## Arabidopsis thaliana MAGO Protein mago nashi homolog

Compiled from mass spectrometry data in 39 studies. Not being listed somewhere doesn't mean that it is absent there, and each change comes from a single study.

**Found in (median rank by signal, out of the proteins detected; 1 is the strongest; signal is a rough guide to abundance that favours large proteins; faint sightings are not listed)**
• seed [#1500 of 7800 (1 study)]
• cultured cells [#1100 of 3500 (3 studies, 320 to 1200)]
• root [#1500 of 5700 (6 studies, 550 to 1700)]
• cell suspension culture [#1400 of 4800 (1 study)]
• shoot [#1600 of 4400 (5 studies, 1100 to 2100)]
• whole plant [#1600 of 4600 (5 studies, 800 to 2400)]
• mature pollen [#1500 of 3700 (1 study)]
• rosette [#1600 of 4600 (2 studies, 1400 to 1800)]
• seedling [#1700 of 4700 (13 studies, middle half 1300 to 2000)]
• leaf [#1700 of 2600 (1 study)]
• dry seed [#1800 of 2800 (1 study)]

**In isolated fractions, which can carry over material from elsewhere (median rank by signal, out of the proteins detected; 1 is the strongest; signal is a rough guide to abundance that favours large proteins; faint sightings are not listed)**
• chloroplasts [#250 of 3700 (1 study)]
• cell suspension culture, soluble fraction [#470 of 6000 (1 study)]
• inflorescence, nuclei-enriched extract [#410 of 3200 (1 study)]
• seed, monosomes [#1600 of 6300 (1 study)]

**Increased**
• low light vs medium light growth, in chloroplasts isolated from Arabidopsis thaliana Col-0 plants: 5.4× (n=4)

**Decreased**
• carbon starvation vs control with carbon, in atg5 knockout, in Arabidopsis thaliana plants: 1.6× (n=4)
• carbon starvation vs control with carbon, in atg8 nine-gene mutant, in Arabidopsis thaliana plants: 2.2× (n=4)

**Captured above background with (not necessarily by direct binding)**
• U1 snRNA pull-down vs lacZ control oligonucleotide, in formaldehyde-crosslinked seedlings of Arabidopsis thaliana, snRNA pull-downs with biotinylated antisense oligonucleotides: quantified only in U1 snRNA (n=3)